Mycobacterium tuberculosis Rv2694c Conserved protein

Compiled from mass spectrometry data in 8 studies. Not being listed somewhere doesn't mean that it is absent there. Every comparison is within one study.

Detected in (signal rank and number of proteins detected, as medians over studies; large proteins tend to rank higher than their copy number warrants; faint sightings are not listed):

cultured cells	rank 810 of 2100 (8 studies, middle half 430 to 1200)

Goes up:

acid stress pH 4.5 vs pH 6.5 — cell lysate of Mycobacterium tuberculosis clinical isolate S169 cultures — 1.6-fold (n=3)

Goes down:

corramycin (0.125x MIC, 5 d) vs DMSO — Mycobacterium tuberculosis H37Ra cells grown in 7H9 medium with OADC — 2-fold (n=4)